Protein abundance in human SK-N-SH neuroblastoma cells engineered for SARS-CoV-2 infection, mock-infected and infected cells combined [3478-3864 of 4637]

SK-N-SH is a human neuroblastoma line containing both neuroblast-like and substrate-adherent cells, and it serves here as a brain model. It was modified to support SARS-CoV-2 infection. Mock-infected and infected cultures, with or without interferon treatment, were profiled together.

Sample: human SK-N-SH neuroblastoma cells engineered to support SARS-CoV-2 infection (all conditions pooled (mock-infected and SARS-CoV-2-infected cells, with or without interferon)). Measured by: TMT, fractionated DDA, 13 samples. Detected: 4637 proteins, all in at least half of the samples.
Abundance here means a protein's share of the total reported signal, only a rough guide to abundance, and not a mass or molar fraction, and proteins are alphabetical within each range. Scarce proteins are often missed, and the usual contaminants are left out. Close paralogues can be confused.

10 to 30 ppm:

| gene | accession | protein |
| --- | --- | --- |
| AAGAB | Q6PD74 | Alpha- and gamma-adaptin-binding protein p34 |
| AAR2 | Q9Y312 | Protein AAR2 homolog |
| AATF | Q9NY61 | Protein AATF |
| ABCB1/ABCB4 | P08183 | ATP-dependent translocase ABCB1 |
| ABCB8 | Q9NUT2 | Mitochondrial potassium channel ATP-binding subunit |
| ABHD12 | Q8N2K0 | Lysophosphatidylserine lipase ABHD12 |
| ABR | Q12979 | Active breakpoint cluster region-related protein |
| ACAD8 | Q9UKU7 | Isobutyryl-CoA dehydrogenase, mitochondrial |
| ACYP1 | P07311 | Acylphosphatase-1 |
| ADAM9 | Q13443 | Disintegrin and metalloproteinase domain-containing protein 9 |
| ADISSP | Q9GZN8 | Adipose-secreted signaling protein |
| AFF4 | Q9UHB7 | AF4/FMR2 family member 4 |
| AGPAT1 | Q99943 | 1-acyl-sn-glycerol-3-phosphate acyltransferase alpha |
| AKAP6 | Q13023 | A-kinase anchor protein 6 |
| AKAP8 | O43823 | A-kinase anchor protein 8 |
| AKAP8L | Q9ULX6 | A-kinase anchor protein 8-like |
| AKT2 | P31751 | RAC-beta serine/threonine-protein kinase |
| ALDH6A1 | Q02252 | Methylmalonate-semialdehyde/malonate-semialdehyde dehydrogenase [acylating], mitochondrial |
| ALG2 | Q9H553 | Alpha-1,3/1,6-mannosyltransferase ALG2 |
| ALKBH4 | Q9NXW9 | Alpha-ketoglutarate-dependent dioxygenase alkB homolog 4 |
| ALKBH6 | Q3KRA9 | Probable RNA/DNA demethylase ALKBH6 |
| ANAPC7 | Q9UJX3 | Anaphase-promoting complex subunit 7 |
| ANKRD17 | O75179 | Ankyrin repeat domain-containing protein 17 |
| ANTXR1 | Q9H6X2 | Anthrax toxin receptor 1 |
| ARHGEF10 | O15013 | Rho guanine nucleotide exchange factor 10 |
| ARHGEF12 | Q9NZN5 | Rho guanine nucleotide exchange factor 12 |
| ARHGEF17 | Q96PE2 | Rho guanine nucleotide exchange factor 17 |
| ARHGEF40 | Q8TER5 | Rho guanine nucleotide exchange factor 40 |
| ARID4B | Q4LE39 | AT-rich interactive domain-containing protein 4B |
| ARIH2 | O95376 | E3 ubiquitin-protein ligase ARIH2 |
| ARL8A | Q96BM9 | ADP-ribosylation factor-like protein 8A |
| ARMC10 | Q8N2F6 | Armadillo repeat-containing protein 10 |
| ARMCX2 | Q7L311 | Armadillo repeat-containing X-linked protein 2 |
| ARMCX3 | Q9UH62 | Armadillo repeat-containing X-linked protein 3 |
| ASAH1 | Q13510 | Acid ceramidase |
| ATF7 | P17544 | Cyclic AMP-dependent transcription factor ATF-7 |
| ATG12 | O94817 | Ubiquitin-like protein ATG12 |
| ATG7 | O95352 | Ubiquitin-like modifier-activating enzyme ATG7 |
| ATP1B3 | P54709 | Sodium/potassium-transporting ATPase subunit beta-3 |
| ATP6AP1 | Q15904 | V-type proton ATPase subunit S1 |
| AUH | Q13825 | Methylglutaconyl-CoA hydratase, mitochondrial |
| AVEN | Q9NQS1 | Cell death regulator Aven |
| B4GALT1 | P15291 | Beta-1,4-galactosyltransferase 1 |
| BAG5 | Q9UL15 | BAG family molecular chaperone regulator 5 |
| BCAR3 | O75815 | Breast cancer anti-estrogen resistance protein 3 |
| BCL2L13 | Q9BXK5 | Bcl-2-like protein 13 |
| BCL7C | Q8WUZ0 | B-cell CLL/lymphoma 7 protein family member C |
| BIN3 | Q9NQY0 | Bridging integrator 3 |
| BIRC6 | Q9NR09 | Dual E2 ubiquitin-conjugating enzyme/E3 ubiquitin-protein ligase BIRC6 |
| BLOC1S3 | Q6QNY0 | Biogenesis of lysosome-related organelles complex 1 subunit 3 |
| BOD1 | Q96IK1 | Biorientation of chromosomes in cell division protein 1 |
| BORCS5 | Q969J3 | BLOC-1-related complex subunit 5 |
| BRAP | Q7Z569 | BRCA1-associated protein |
| BRD2 | P25440 | Bromodomain-containing protein 2 |
| BRD7 | Q9NPI1 | Bromodomain-containing protein 7 |
| BRD8 | Q9H0E9 | Bromodomain-containing protein 8 |
| C12orf57 | Q99622 | Protein C10 |
| C8orf33 | Q9H7E9 | UPF0488 protein C8orf33 |
| CARM1 | Q86X55 | Histone-arginine methyltransferase CARM1 |
| CASK | O14936 | Peripheral plasma membrane protein CASK |
| CCDC97 | Q96F63 | Coiled-coil domain-containing protein 97 |
| CCDC9B | Q6ZUT6 | Coiled-coil domain-containing protein 9B |
| CCZ1B/CCZ1 | P86790 | Vacuolar fusion protein CCZ1 homolog B |
| CD109 | Q6YHK3 | CD109 antigen |
| CD276 | Q5ZPR3 | CD276 antigen |
| CD9 | P21926 | CD9 antigen |
| CDC42EP3 | Q9UKI2 | Cdc42 effector protein 3 |
| CDK12 | Q9NYV4 | Cyclin-dependent kinase 12 |
| CDK13 | Q14004 | Cyclin-dependent kinase 13 |
| CDR2L | Q86X02 | Cerebellar degeneration-related protein 2-like |
| CEP41 | Q9BYV8 | Centrosomal protein of 41 kDa |
| CFAP298 | P57076 | Cilia- and flagella-associated protein 298 |
| CHCHD4 | Q8N4Q1 | Mitochondrial intermembrane space import and assembly protein 40 |
| CHD2 | O14647 | Chromodomain-helicase-DNA-binding protein 2 |
| CHGB | P05060 | Secretogranin-1 |
| CIAO2B | Q9Y3D0 | Cytosolic iron-sulfur assembly component 2B |
| CIP2A | Q8TCG1 | Protein CIP2A |
| CISD3 | P0C7P0 | CDGSH iron-sulfur domain-containing protein 3, mitochondrial |
| CLASRP | Q8N2M8 | CLK4-associating serine/arginine rich protein |
| CLCN3 | P51790 | H(+)/Cl(-) exchange transporter 3 |
| CMAS | Q8NFW8 | N-acylneuraminate cytidylyltransferase |
| COG1 | Q8WTW3 | Conserved oligomeric Golgi complex subunit 1 |
| COG7 | P83436 | Conserved oligomeric Golgi complex subunit 7 |
| COQ9 | O75208 | Ubiquinone biosynthesis protein COQ9, mitochondrial |
| COX7A2L | O14548 | Cytochrome c oxidase subunit 7A2-like, mitochondrial |
| CPSF1 | Q10570 | Cleavage and polyadenylation specificity factor subunit 1 |
| CXCL8 | P10145 | Interleukin-8 |
| CYB5B | O43169 | Cytochrome b5 type B |
| CYP51A1 | Q16850 | Lanosterol 14-alpha demethylase |
| D2HGDH | Q8N465 | D-2-hydroxyglutarate dehydrogenase, mitochondrial |
| DAP | P51397 | Death-associated protein 1 |
| DCTN6 | O00399 | Dynactin subunit 6 |
| DDI2 | Q5TDH0 | Protein DDI1 homolog 2 |
| DDR2 | Q16832 | Discoidin domain-containing receptor 2 |
| DDRGK1 | Q96HY6 | DDRGK domain-containing protein 1 |
| DDX10 | Q13206 | Probable ATP-dependent RNA helicase DDX10 |
| DDX19B | Q9UMR2 | ATP-dependent RNA helicase DDX19B |
| DMXL2 | Q8TDJ6 | DmX-like protein 2 |
| DNAH8/DNAH5 | Q96JB1 | Dynein axonemal heavy chain 8 |
| DNPH1 | O43598 | 5-hydroxymethyl-dUMP N-hydrolase |
| DOCK1 | Q14185 | Dedicator of cytokinesis protein 1 |
| DOCK5 | Q9H7D0 | Dedicator of cytokinesis protein 5 |
| DOT1L | Q8TEK3 | Histone-lysine N-methyltransferase, H3 lysine-79 specific |
| DPH6 | Q7L8W6 | Diphthine--ammonia ligase |
| DPM3 | Q9P2X0 | Dolichol-phosphate mannosyltransferase subunit 3 |
| DTNBP1 | Q96EV8 | Dysbindin |
| ECD | O95905 | Protein ecdysoneless homolog |
| EHMT2 | Q96KQ7 | Histone-lysine N-methyltransferase EHMT2 |
| EIF1AD | Q8N9N8 | Probable RNA-binding protein EIF1AD |
| EIF2B5 | Q13144 | Translation initiation factor eIF2B subunit epsilon |
| EML3 | Q32P44 | Echinoderm microtubule-associated protein-like 3 |
| ERAL1 | O75616 | GTPase Era, mitochondrial |
| ERCC2 | P18074 | General transcription and DNA repair factor IIH helicase subunit XPD |
| ERCC3 | P19447 | General transcription and DNA repair factor IIH helicase/translocase subunit XPB |
| ETFDH | Q16134 | Electron transfer flavoprotein-ubiquinone oxidoreductase, mitochondrial |
| EXD2 | Q9NVH0 | Exonuclease 3'-5' domain-containing protein 2 |
| EXOSC7 | Q15024 | Exosome complex component RRP42 |
| EXTL2 | Q9UBQ6 | Exostosin-like 2 |
| F8A1 | P23610 | 40-kDa huntingtin-associated protein |
| FADS2 | O95864 | Acyl-CoA 6-desaturase |
| FAM177A1 | Q8N128 | Protein FAM177A1 |
| FAM32A | Q9Y421 | Protein FAM32A |
| FCHO2 | Q0JRZ9 | F-BAR domain only protein 2 |
| FLYWCH2 | Q96CP2 | FLYWCH family member 2 |
| FMNL3 | Q8IVF7 | Formin-like protein 3 |
| FOSL2 | P15408 | Fos-related antigen 2 |
| FOXP1 | H0Y882 | Forkhead box protein P1 |
| FSAF1 | Q8NDD1 | 40S small subunit processome assembly factor 1 |
| FTSJ1 | Q9UET6 | tRNA (cytidine(32)/guanosine(34)-2'-O)-methyltransferase |
| FZD2/FZD7 | Q14332 | Frizzled-2 |
| GABPB1 | Q06547 | GA-binding protein subunit beta-1 |
| GCAT | O75600 | 2-amino-3-ketobutyrate coenzyme A ligase, mitochondrial |
| GEMIN8 | Q9NWZ8 | Gem-associated protein 8 |
| GFUS | Q13630 | GDP-L-fucose synthase |
| GID8 | Q9NWU2 | Glucose-induced degradation protein 8 homolog |
| GINS4 | Q9BRT9 | DNA replication complex GINS protein SLD5 |
| GMPPA | Q96IJ6 | Mannose-1-phosphate guanylyltransferase regulatory subunit alpha |
| GNG10 | P50151 | Guanine nucleotide-binding protein G(I)/G(S)/G(O) subunit gamma-10 |
| GNG8 | Q9UK08 | Guanine nucleotide-binding protein G(I)/G(S)/G(O) subunit gamma-8 |
| GPATCH11 | Q8N954 | G patch domain-containing protein 11 |
| GRK2/GRK3 | P25098 | Beta-adrenergic receptor kinase 1 |
| GTPBP1 | O00178 | GTP-binding protein 1 |
| GUSB | P08236 | Beta-glucuronidase |
| GXYLT1 | Q4G148 | Glucoside xylosyltransferase 1 |
| HACD2 | Q6Y1H2 | Very-long-chain (3R)-3-hydroxyacyl-CoA dehydratase 2 |
| HDAC7 | Q8WUI4 | Histone deacetylase 7 |
| HEATR6 | Q6AI08 | HEAT repeat-containing protein 6 |
| HERC2 | O95714 | E3 ubiquitin-protein ligase HERC2 |
| HERC4 | Q5GLZ8 | Probable E3 ubiquitin-protein ligase HERC4 |
| HIP1R | O75146 | Huntingtin-interacting protein 1-related protein |
| HLTF | Q14527 | Helicase-like transcription factor |
| HMG20B | Q9P0W2 | SWI/SNF-related matrix-associated actin-dependent regulator of chromatin subfamily E member 1-related |
| HNMT | P50135 | Histamine N-methyltransferase |
| HSBP1 | O75506 | Heat shock factor-binding protein 1 |
| IFIT5 | Q13325 | Interferon-induced protein with tetratricopeptide repeats 5 |
| IFT74 | Q96LB3 | Intraflagellar transport protein 74 homolog |
| IFT81 | Q8WYA0 | Intraflagellar transport protein 81 homolog |
| IGFBP2 | P18065 | Insulin-like growth factor-binding protein 2 |
| IL4I1 | Q96RQ9 | L-amino-acid oxidase |
| IMPACT | Q9P2X3 | Protein IMPACT |
| ING1 | Q9UK53 | Inhibitor of growth protein 1 |
| INIP | Q9NRY2 | SOSS complex subunit C |
| INTS1 | Q8N201 | Integrator complex subunit 1 |
| INTS11 | Q5TA45 | Integrator complex subunit 11 |
| INTS13 | Q9NVM9 | Integrator complex subunit 13 |
| IRS2 | Q9Y4H2 | Insulin receptor substrate 2 |
| ISG20L2 | Q9H9L3 | Interferon-stimulated 20 kDa exonuclease-like 2 |
| ISOC2 | Q96AB3 | Isochorismatase domain-containing protein 2 |
| JMJD1C | Q15652 | Probable JmjC domain-containing histone demethylation protein 2C |
| JMJD6 | Q6NYC1 | Bifunctional arginine demethylase and lysyl-hydroxylase JMJD6 |
| KCTD5 | Q9NXV2 | BTB/POZ domain-containing protein KCTD5 |
| KDM1A | O60341 | Lysine-specific histone demethylase 1A |
| KHDC4 | Q7Z7F0 | KH homology domain-containing protein 4 |
| KIDINS220 | Q9ULH0 | Kinase D-interacting substrate of 220 kDa |
| KIN | O60870 | DNA/RNA-binding protein KIN17 |
| KRI1 | Q8N9T8 | Protein KRI1 homolog |
| LANCL2 | Q9NS86 | LanC-like protein 2 |
| LCP1 | P13796 | Plastin-2 |
| LENG8 | Q96PV6 | Leukocyte receptor cluster member 8 |
| LGALS8 | O00214 | Galectin-8 |
| LNPEP | Q9UIQ6 | Leucyl-cystinyl aminopeptidase |
| LRBA/NBEA | P50851 | Lipopolysaccharide-responsive and beige-like anchor protein |
| LRRC57 | Q8N9N7 | Leucine-rich repeat-containing protein 57 |
| MACO1 | Q8N5G2 | Macoilin |
| MALSU1 | Q96EH3 | Mitochondrial assembly of ribosomal large subunit protein 1 |
| MAP3K2/MAP3K3 | Q9Y2U5 | Mitogen-activated protein kinase kinase kinase 2 |
| MAP3K7 | O43318 | Mitogen-activated protein kinase kinase kinase 7 |
| MAPK8 | P45983 | Mitogen-activated protein kinase 8 |
| MB21D2 | Q8IYB1 | Nucleotidyltransferase MB21D2 |
| MBNL2 | Q5VZF2 | Muscleblind-like protein 2 |
| MEAK7 | Q6P9B6 | MTOR-associated protein MEAK7 |
| MECR | Q9BV79 | Enoyl-[acyl-carrier-protein] reductase, mitochondrial |
| METTL1 | Q9UBP6 | tRNA (guanine-N(7)-)-methyltransferase |
| METTL14 | Q9HCE5 | N(6)-adenosine-methyltransferase non-catalytic subunit METTL14 |
| MFF | Q9GZY8 | Mitochondrial fission factor |
| MIER1 | Q8N108 | Mesoderm induction early response protein 1 |
| MIF4GD | A9UHW6 | MIF4G domain-containing protein |
| MLLT1 | Q03111 | Protein ENL |
| MLPH | Q9BV36 | Melanophilin |
| MMTAG2 | Q9BU76 | Multiple myeloma tumor-associated protein 2 |
| MMUT | P22033 | Methylmalonyl-CoA mutase, mitochondrial |
| MRPL18 | Q9H0U6 | Large ribosomal subunit protein uL18m |
| MRPL55 | Q7Z7F7 | Large ribosomal subunit protein mL55 |
| MRPS21 | P82921 | Small ribosomal subunit protein bS21m |
| MTCH2 | Q9Y6C9 | Mitochondrial carrier homolog 2 |
| MTCL3/MTCL1 | Q5TF21 | Microtubule cross-linking factor 3 |
| MTFR1L | Q9H019 | Mitochondrial fission regulator 1-like |
| MTIF2 | P46199 | Translation initiation factor IF-2, mitochondrial |
| NABP2 | Q9BQ15 | SOSS complex subunit B1 |
| NCAPG | Q9BPX3 | Condensin complex subunit 3 |
| NCBP3 | Q53F19 | Nuclear cap-binding protein subunit 3 |
| NCKIPSD | Q9NZQ3 | NCK-interacting protein with SH3 domain |
| NDC80 | O14777 | Kinetochore protein NDC80 homolog |
| NDUFA6 | P56556 | NADH dehydrogenase [ubiquinone] 1 alpha subcomplex subunit 6 |
| NDUFAF7 | Q7L592 | Protein arginine methyltransferase NDUFAF7, mitochondrial |
| NDUFC2 | O95298 | NADH dehydrogenase [ubiquinone] 1 subunit C2 |
| NDUFS8 | O00217 | NADH dehydrogenase [ubiquinone] iron-sulfur protein 8, mitochondrial |
| NDUFV2 | P19404 | NADH dehydrogenase [ubiquinone] flavoprotein 2, mitochondrial |
| NFYC | Q13952 | Nuclear transcription factor Y subunit gamma |
| NIPBL | Q6KC79 | Nipped-B-like protein |
| NKAP/NKAPL | Q8N5F7 | NF-kappa-B-activating protein |
| NPIPB5/NPIPB3/NPIPB12 | A8MRT5 | Nuclear pore complex-interacting protein family member B5 |
| NRP2 | O60462 | Neuropilin-2 |
| NSD2 | O96028 | Histone-lysine N-methyltransferase NSD2 |
| NSMCE2 | Q96MF7 | E3 SUMO-protein ligase NSE2 |
| NSUN5/NSUN5P2 | Q96P11 | 28S rRNA (cytosine-C(5))-methyltransferase |
| NT5C2 | P49902 | Cytosolic purine 5'-nucleotidase |
| NUDT15 | Q9NV35 | Nucleotide triphosphate diphosphatase NUDT15 |
| NUDT16L1 | Q9BRJ7 | Tudor-interacting repair regulator protein |
| NUDT4/NUDT4B | Q9NZJ9 | Diphosphoinositol polyphosphate phosphohydrolase 2 |
| NUP43 | Q8NFH3 | Nucleoporin Nup43 |
| NUP85 | Q9BW27 | Nuclear pore complex protein Nup85 |
| OCC1 | Q8TAD7 | Overexpressed in colon carcinoma 1 protein |
| OSGEPL1 | Q9H4B0 | tRNA N6-adenosine threonylcarbamoyltransferase, mitochondrial |
| OTUD6B | Q8N6M0 | Deubiquitinase OTUD6B |
| OXSM | Q9NWU1 | 3-oxoacyl-[acyl-carrier-protein] synthase, mitochondrial |
| PAK1 | Q13153 | Serine/threonine-protein kinase PAK 1 |
| PALS2 | Q9NZW5 | Protein PALS2 |
| PARS2 | Q7L3T8 | Probable proline--tRNA ligase, mitochondrial |
| PATL1 | Q86TB9 | Protein PAT1 homolog 1 |
| PCCB | P05166 | Propionyl-CoA carboxylase beta chain, mitochondrial |
| PEX11B | O96011 | Peroxisomal membrane protein 11B |
| PHF1 | O43189 | PHD finger protein 1 |
| PHF14 | O94880 | PHD finger protein 14 |
| PHLDA1 | Q8WV24 | Pleckstrin homology-like domain family A member 1 |
| PIGS | Q96S52 | GPI-anchor transamidase component PIGS |
| PIP5K1A | Q99755 | Phosphatidylinositol 4-phosphate 5-kinase type-1 alpha |
| PLBD2 | Q8NHP8 | Putative phospholipase B-like 2 |
| PLEKHA5 | Q9HAU0 | Pleckstrin homology domain-containing family A member 5 |
| PMS2 | P54278 | Mismatch repair endonuclease PMS2 |
| POLD1 | P28340 | DNA polymerase delta catalytic subunit |
| POLR1B | Q9H9Y6 | DNA-directed RNA polymerase I subunit RPA2 |
| POLR1F | Q3B726 | DNA-directed RNA polymerase I subunit RPA43 |
| POLR2L | P62875 | DNA-directed RNA polymerases I, II, and III subunit RPABC5 |
| POLR3A | O14802 | DNA-directed RNA polymerase III subunit RPC1 |
| POLRMT | O00411 | DNA-directed RNA polymerase, mitochondrial |
| POM121 | Q96HA1 | Nuclear envelope pore membrane protein POM 121 |
| PPIP5K2 | O43314 | Inositol hexakisphosphate and diphosphoinositol-pentakisphosphate kinase 2 |
| PPP1CC | P36873 | Serine/threonine-protein phosphatase PP1-gamma catalytic subunit |
| PPWD1 | Q96BP3 | Peptidylprolyl isomerase domain and WD repeat-containing protein 1 |
| PRSS23 | O95084 | Serine protease 23 |
| PSMG3 | Q9BT73 | Proteasome assembly chaperone 3 |
| PTPN9 | P43378 | Tyrosine-protein phosphatase non-receptor type 9 |
| PTRH1 | Q86Y79 | Peptidyl-tRNA hydrolase |
| PTX3 | P26022 | Pentraxin-related protein PTX3 |
| PVR | P15151 | Poliovirus receptor |
| QRICH1 | Q2TAL8 | Transcriptional regulator QRICH1 |
| QSOX2 | Q6ZRP7 | Sulfhydryl oxidase 2 |
| QTRT2 | Q9H974 | Queuine tRNA-ribosyltransferase accessory subunit 2 |
| RAB11FIP1 | Q6WKZ4 | Rab11 family-interacting protein 1 |
| RAC2 | P15153 | Ras-related C3 botulinum toxin substrate 2 |
| RBM15B | Q8NDT2 | Putative RNA-binding protein 15B |
| RBM33 | Q96EV2 | RNA-binding protein 33 |
| RECK | O95980 | Reversion-inducing cysteine-rich protein with Kazal motifs |
| REEP2 | Q9BRK0 | Receptor expression-enhancing protein 2 |
| RELCH | Q9P260 | RAB11-binding protein RELCH |
| REPS1 | Q96D71 | RalBP1-associated Eps domain-containing protein 1 |
| REXO4 | Q9GZR2 | RNA exonuclease 4 |
| RHOT1 | Q8IXI2 | Mitochondrial Rho GTPase 1 |
| RIF1 | Q5UIP0 | Telomere-associated protein RIF1 |
| RIOK2 | Q9BVS4 | Serine/threonine-protein kinase RIO2 |
| RIOX1 | Q9H6W3 | Ribosomal oxygenase 1 |
| RMDN3 | Q96TC7 | Regulator of microtubule dynamics protein 3 |
| RND3 | P61587 | Rho-related GTP-binding protein RhoE |
| RNF126 | Q9BV68 | E3 ubiquitin-protein ligase RNF126 |
| RNF213 | Q63HN8 | E3 ubiquitin-protein ligase RNF213 |
| ROBO1 | Q9Y6N7 | Roundabout homolog 1 |
| RPIA | P49247 | Ribose-5-phosphate isomerase |
| RPP38 | P78345 | Ribonuclease P protein subunit p38 |
| RPS6KB1 | P23443 | Ribosomal protein S6 kinase beta-1 |
| RPTOR | Q8N122 | Regulatory-associated protein of mTOR |
| SAMD9 | Q5K651 | Sterile alpha motif domain-containing protein 9 |
| SCAMP1 | O15126 | Secretory carrier-associated membrane protein 1 |
| SEC61A1 | P61619 | Protein transport protein Sec61 subunit alpha isoform 1 |
| SETD3 | Q86TU7 | Actin-histidine N-methyltransferase |
| SH3BP4 | Q9P0V3 | SH3 domain-binding protein 4 |
| SH3BP5L | Q7L8J4 | SH3 domain-binding protein 5-like |
| SIAE | Q9HAT2 | Sialate O-acetylesterase |
| SIPA1 | Q96FS4 | Signal-induced proliferation-associated protein 1 |
| SLC12A9 | Q9BXP2 | Solute carrier family 12 member 9 |
| SLC16A1 | P53985 | Monocarboxylate transporter 1 |
| SLC25A46 | Q96AG3 | Mitochondrial outer membrane protein SLC25A46 |
| SLC38A10 | Q9HBR0 | Solute carrier family 38 member 10 |
| SLC9A1 | P19634 | Sodium/hydrogen exchanger 1 |
| SMAP1 | Q8IYB5 | Stromal membrane-associated protein 1 |
| SMARCA2 | P51531 | SWI/SNF-related matrix-associated actin-dependent regulator of chromatin subfamily A member 2 |
| SMARCD1 | Q96GM5 | SWI/SNF-related matrix-associated actin-dependent regulator of chromatin subfamily D member 1 |
| SMARCD3 | Q6STE5 | SWI/SNF-related matrix-associated actin-dependent regulator of chromatin subfamily D member 3 |
| SMURF2 | Q9HAU4 | E3 ubiquitin-protein ligase SMURF2 |
| SMYD5 | Q6GMV2 | Protein-lysine N-trimethyltransferase SMYD5 |
| SNAP25 | P60880 | Synaptosomal-associated protein 25 |
| SNX8 | Q9Y5X2 | Sorting nexin-8 |
| SOS1 | Q07889 | Son of sevenless homolog 1 |
| SPATA20 | Q8TB22 | Spermatogenesis-associated protein 20 |
| SPC25 | Q9HBM1 | Kinetochore protein Spc25 |
| SPRYD4 | Q8WW59 | SPRY domain-containing protein 4 |
| SPTA1 | P02549 | Spectrin alpha chain, erythrocytic 1 |
| STAT5B/STAT5A | P51692 | Signal transducer and activator of transcription 5B |
| STX16 | O14662 | Syntaxin-16 |
| STX18 | Q9P2W9 | Syntaxin-18 |
| STXBP4 | Q6ZWJ1 | Syntaxin-binding protein 4 |
| SUPV3L1 | Q8IYB8 | ATP-dependent RNA helicase SUPV3L1, mitochondrial |
| SYNC | Q9H7C4 | Syncoilin |
| SYNE2 | Q8WXH0 | Nesprin-2 |
| TAF6 | P49848 | Transcription initiation factor TFIID subunit 6 |
| TAOK1 | Q7L7X3 | Serine/threonine-protein kinase TAO1 |
| TAOK3 | Q9H2K8 | Serine/threonine-protein kinase TAO3 |
| TBC1D4 | O60343 | TBC1 domain family member 4 |
| TBC1D5 | Q92609 | TBC1 domain family member 5 |
| TECPR1 | Q7Z6L1 | Tectonin beta-propeller repeat-containing protein 1 |
| TFCP2 | Q12800 | Alpha-globin transcription factor CP2 |
| THEM6 | Q8WUY1 | Protein THEM6 |
| THG1L | Q9NWX6 | Probable tRNA(His) guanylyltransferase |
| THOC1 | Q96FV9 | THO complex subunit 1 |
| THTPA | Q9BU02 | Thiamine-triphosphatase |
| TMED8 | Q6PL24 | Protein TMED8 |
| TMED9 | Q9BVK6 | Transmembrane emp24 domain-containing protein 9 |
| TMEM167A | Q8TBQ9 | Protein kish-A |
| TMEM237 | Q96Q45 | Transmembrane protein 237 |
| TMEM33 | P57088 | Transmembrane protein 33 |
| TOMM6 | Q96B49 | Mitochondrial import receptor subunit TOM6 homolog |
| TRAF1 | Q13077 | TNF receptor-associated factor 1 |
| TRANK1 | O15050 | TPR and ankyrin repeat-containing protein 1 |
| TRIAP1 | O43715 | TP53-regulated inhibitor of apoptosis 1 |
| TRIM22 | Q8IYM9 | E3 ubiquitin-protein ligase TRIM22 |
| TRIM24 | O15164 | Transcription intermediary factor 1-alpha |
| TRIM3 | O75382 | Tripartite motif-containing protein 3 |
| TRIM56 | Q9BRZ2 | E3 ubiquitin-protein ligase TRIM56 |
| TRIP13 | Q15645 | Pachytene checkpoint protein 2 homolog |
| TRMT2A | Q8IZ69 | tRNA (uracil-5-)-methyltransferase homolog A |
| TRRAP | Q9Y4A5 | Transformation/transcription domain-associated protein |
| TSEN34 | Q9BSV6 | tRNA-splicing endonuclease subunit Sen34 |
| TSR2 | Q969E8 | Pre-rRNA-processing protein TSR2 homolog |
| TTC17 | Q96AE7 | Tetratricopeptide repeat protein 17 |
| TTLL12 | Q14166 | Tubulin--tyrosine ligase-like protein 12 |
| TUBA4A | P68366 | Tubulin alpha-4A chain |
| TUBGCP2 | Q9BSJ2 | Gamma-tubulin complex component 2 |
| TUBGCP3 | Q96CW5 | Gamma-tubulin complex component 3 |
| TYMS | P04818 | Thymidylate synthase |
| UAP1L1 | Q3KQV9 | UDP-N-acetylhexosamine pyrophosphorylase-like protein 1 |
| UBE2E1 | P51965 | Ubiquitin-conjugating enzyme E2 E1 |
| UBE2F | Q969M7 | NEDD8-conjugating enzyme UBE2F |
| UBR5 | O95071 | E3 ubiquitin-protein ligase UBR5 |
| URGCP | Q8TCY9 | Up-regulator of cell proliferation |
| URI1 | O94763 | Unconventional prefoldin RPB5 interactor 1 |
| USE1 | Q9NZ43 | Vesicle transport protein USE1 |
| USP13 | Q92995 | Ubiquitin carboxyl-terminal hydrolase 13 |
| UTP23 | Q9BRU9 | rRNA-processing protein UTP23 homolog |
| VPS18 | Q9P253 | Vacuolar protein sorting-associated protein 18 homolog |
| VPS51 | Q9UID3 | Vacuolar protein sorting-associated protein 51 homolog |
| VPS53 | Q5VIR6 | Vacuolar protein sorting-associated protein 53 homolog |
| WASHC4 | Q2M389 | WASH complex subunit 4 |
| WDHD1 | O75717 | WD repeat and HMG-box DNA-binding protein 1 |
| WDR48 | Q8TAF3 | WD repeat-containing protein 48 |
| WRNIP1 | Q96S55 | ATPase WRNIP1 |
| YRDC | Q86U90 | Threonylcarbamoyl-AMP synthase |
| ZCCHC3 | Q9NUD5 | Zinc finger CCHC domain-containing protein 3 |
| ZFYVE1 | Q9HBF4 | Zinc finger FYVE domain-containing protein 1 |
| ZGPAT | Q8N5A5 | Zinc finger CCCH-type with G patch domain-containing protein |
| ZKSCAN1 | P17029 | Zinc finger protein with KRAB and SCAN domains 1 |
| ZMYM4 | Q5VZL5 | Zinc finger MYM-type protein 4 |
| ZNF25 | P17030 | Zinc finger protein 25 |
| ZNF316 | A6NFI3 | Zinc finger protein 316 |
| ZNF320/ZNF525/ZNF813/… | A2RRD8 | Zinc finger protein 320 |
| ZNF512B | Q96KM6 | Zinc finger protein 512B |
| ZNF740 | Q8NDX6 | Zinc finger protein 740 |
| ZRSR2/ZRSR2P1 | Q15696 | U2 small nuclear ribonucleoprotein auxiliary factor 35 kDa subunit-related protein 2 |